Saccharomyces cerevisiae Sporulation-specific protein SPO7 (SPO7)

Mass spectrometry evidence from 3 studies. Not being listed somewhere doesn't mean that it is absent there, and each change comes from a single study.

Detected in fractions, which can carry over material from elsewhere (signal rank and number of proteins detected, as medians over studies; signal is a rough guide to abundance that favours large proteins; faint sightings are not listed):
cultured cells, ER membranes, Elo3 immunoisolation — rank 390 of 2100 (1 study)
cultured cells, ER membranes, Rtn1 immunoisolation — rank 400 of 2300 (1 study)

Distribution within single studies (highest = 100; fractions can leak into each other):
fractions of cultured cells: ER membranes, Rtn1 immunoisolation 100, carbonate-washed membranes 21, crude membranes 12, whole 7

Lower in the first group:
37 °C vs 23 °C in wild type, in mitochondria isolated from Saccharomyces cerevisiae YPH499 cells: 1.6x (n=4)

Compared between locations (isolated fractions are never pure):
Elo3-isolated ER membranes vs whole cell lysate, in Saccharomyces cerevisiae cells expressing Elo3 bait grown in SCD complete medium: 22x higher (n=3)
Rtn1-isolated ER membranes vs whole cell lysate, in Saccharomyces cerevisiae cells expressing Rtn1 bait grown in SCD complete medium: 19x higher (n=3)

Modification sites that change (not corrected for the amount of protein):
S19 and/or S22 phosphorylation (P18410): starvation vs exponential growth, in Saccharomyces cerevisiae BY4741 cells: quantified only in Exponential (n=2)